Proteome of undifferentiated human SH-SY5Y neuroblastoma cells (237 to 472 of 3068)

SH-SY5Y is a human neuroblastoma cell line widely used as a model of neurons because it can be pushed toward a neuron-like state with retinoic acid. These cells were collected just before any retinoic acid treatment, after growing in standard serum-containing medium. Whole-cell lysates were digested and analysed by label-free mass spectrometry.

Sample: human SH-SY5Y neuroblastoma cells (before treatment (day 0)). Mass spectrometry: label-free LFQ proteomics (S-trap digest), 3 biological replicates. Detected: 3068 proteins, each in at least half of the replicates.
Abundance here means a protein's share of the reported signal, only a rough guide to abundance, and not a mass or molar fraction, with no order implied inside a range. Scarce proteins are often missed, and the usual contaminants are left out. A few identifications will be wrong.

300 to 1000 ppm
ACP1 [P24666]; ACTN4/ACTN3 [O43707]; ADH5 [P11766]; AKR1A1 [P14550]; ANP32A/ANP32D/ANP32CP [P39687]; ANP32B [Q92688]; ANP32E [Q9BTT0]; APEX1 [P27695]; ARF1/ARF3 [P84077]; ARF5 [P84085]; BCCIP [Q9P287]; BOLA2 [Q9H3K6]; BTF3 [P20290]; BTF3L4 [Q96K17]; C1QBP [Q07021]; CACYBP [Q9HB71]; CALU [O43852]; CANX [P27824]; CBS [P35520]; CBX5 [P45973].
CCT5 [P48643]; CCT8 [P50990]; CDC37 [Q16543]; CDK1/CDK15/CDK14/… [P06493]; CHD4 [Q14839]; CHORDC1 [Q9UHD1]; CNN3 [Q15417]; CRIP2 [P52943]; CS [O75390]; CTTN [Q14247]; CYB5B [O43169]; DARS1 [P14868]; DBN1 [Q16643]; DDX21 [Q9NR30]; DDX3X/DDX3Y/DDX4 [O00571]; DNAJA1 [P31689]; DUT [P33316]; DYNC1H1 [Q14204]; EEF1B2 [P24534]; EEF1D [P29692].
EIF3B [P55884]; EIF3C/EIF3CL [Q99613]; EIF4A3 [P38919]; EIF4E [P06730]; EIF4H [Q15056]; ELOC [Q15369]; ENAH/EVL [Q8N8S7]; ENO2 [P09104]; EWSR1 [Q01844]; FAU [P62861]; FBL [P22087]; FDPS [P14324]; FEN1 [P39748]; FKBP1A [P62942]; FKBP4 [Q02790]; G3BP1 [Q13283]; G3BP2 [Q9UN86]; GAP43 [P17677]; GDI1 [P31150]; GDI2 [P50395].
GLUD1/GLUD2 [P00367]; GLYR1 [Q49A26]; GNA11 [P29992]; GNAI3/GNAT1/GNAT2/… [P08754]; GOT2 [P00505]; GSTO1 [P78417]; GTF2I/GTF2IRD2B [P78347]; H1-3 [P16402]; HDAC2 [Q92769]; HDGF [P51858]; HMGA1 [P17096]; HNRNPA0 [Q13151]; HNRNPAB [Q99729]; HNRNPDL [O14979]; HNRNPH3 [P31942]; HSD17B10 [Q99714]; HSPA9 [P38646]; HSPH1 [Q92598]; HYOU1 [Q9Y4L1]; IMPDH2 [P12268].
INA [Q16352]; JPT1 [Q9UK76]; KHSRP [Q92945]; LMNA [P02545]; LMNB1 [P20700]; LRPPRC [P42704]; LRRC59 [Q96AG4]; MACF1 [Q9UPN3]; MANF [P55145]; MAP1B [P46821]; MAP2 [P11137]; MAPRE1 [Q15691]; MARCKS [P29966]; MCM2 [P49736]; MCM3 [P25205]; MCM4/MCM8 [P33991]; MCM5 [P33992]; MCM6 [Q14566]; MCM7 [P33993]; MMUT [P22033].
MTPN [P58546]; MYCBP2 [O75592]; MYH10 [P35580]; MYL6 [P60660]; NACA/NACA4P [E9PAV3]; NAP1L1 [P55209]; NAP1L4 [Q99733]; NASP [P49321]; NCAM1 [P13591]; NIPSNAP1 [Q9BPW8]; NUCKS1 [Q9H1E3]; NUDC [Q9Y266]; NUMA1 [Q14980]; NUTF2 [P61970]; P4HB [P07237]; PABPC1/PABPC3/PABPC1L/… [P11940]; PABPC4/PABPC4L [Q13310]; PAFAH1B2 [P68402]; PAICS [P22234]; PDGFRB [P09619].
PDHX [O00330]; PFN2 [P35080]; PGD [P52209]; PHB1 [P35232]; PHGDH [O43175]; PPA1 [Q15181]; PPIH [O43447]; PPM1G [O15355]; PPP1CA [P62136]; PPP2CB [P62714]; PRDX3 [P30048]; PRDX5 [P30044]; PRKCA/PRKCG [P17252]; PRKCSH [P14314]; PRMT1/PRMT8 [Q99873]; PRPF19 [Q9UMS4]; PRRC2A [P48634]; PSIP1 [O75475]; PSMA1 [P25786]; PSMA4 [P25789].
PSMA5 [P28066]; PSMA7/PSMA8 [O14818]; PSMB2 [P49721]; PSMB5 [P28074]; PSMB6 [P28072]; PSMD2 [Q13200]; PTGES3 [Q15185]; QPRT [Q15274]; RAB10 [P61026]; RAB11B/RAB11A/RAB25 [Q15907]; RAB1A/RAB15 [P62820]; RAB1B/RAB1C [Q9H0U4]; RAB7A [P51149]; RAC1/RAC2 [P63000]; RAD23B [P54727]; RALY [Q9UKM9]; RBBP7 [Q16576]; RBFOX1/RBFOX3 [Q9NWB1]; RBM14 [Q96PK6]; RBM3 [P98179].
RBM8A [Q9Y5S9]; RBP1 [P09455]; RCC2 [Q9P258]; RHOA [P61586]; RPA2 [P15927]; RPL17 [P18621]; RPL18A [Q02543]; RPL24 [P83731]; RPL28 [P46779]; RPL30 [P62888]; RPL35A [P18077]; RPL36 [Q9Y3U8]; RPL37A [P61513]; RPL38 [P63173]; RPL9 [P32969]; RPLP1 [P05386]; RPS15 [P62841]; RPS21 [P63220]; RPS24 [P62847]; RPS27 [P42677].
RPS28 [P62857]; RPS29 [P62273]; RTN1 [Q16799]; RTN3 [O95197]; RTN4 [Q9NQC3]; RUVBL1 [Q9Y265]; RUVBL2 [Q9Y230]; SAE1 [Q9UBE0]; SEPTIN11 [Q9NVA2]; SEPTIN2 [Q15019]; SEPTIN7/SEPTIN14 [Q16181]; SEPTIN9 [Q9UHD8]; SF1 [Q15637]; SF3B2 [Q13435]; SHMT2 [P34897]; SLC25A3 [Q00325]; SMC1A [Q14683]; SND1 [Q7KZF4]; SNRNP200 [O75643]; SNRPA [P09012].
SNRPD3 [P62318]; SRP14 [P37108]; SRP9 [P49458]; SRSF1 [Q07955]; SRSF2 [Q01130]; SRSF6 [Q13247]; SSB [P05455]; SSBP1 [Q04837]; SSRP1 [Q08945]; STIP1 [P31948]; STUB1 [Q9UNE7]; SUB1 [P53999]; SUPT16H [Q9Y5B9]; TAGLN2 [P37802]; TARDBP [Q13148]; TMPO [P42166]; TPT1 [P13693]; TUBB6 [Q9BUF5]; TXN [P10599]; U2AF1/U2AF1L4 [Q01081].
UBA1 [P22314]; UBE2D2 [P62837]; UBE2L3/UBE2L5 [P68036]; UBE2N/UBE2NL [P61088]; UBE2V2 [Q15819]; UBXN1 [Q04323]; VCP [P55072]; VDAC1 [P21796]; VDAC2 [P45880]; VDAC3 [Q9Y277]; VPS16 [Q9H269]; WARS1 [P23381]; XRCC5 [P13010]; XRCC6 [P12956]; YWHAH [Q04917]; YY1/YY2 [P25490].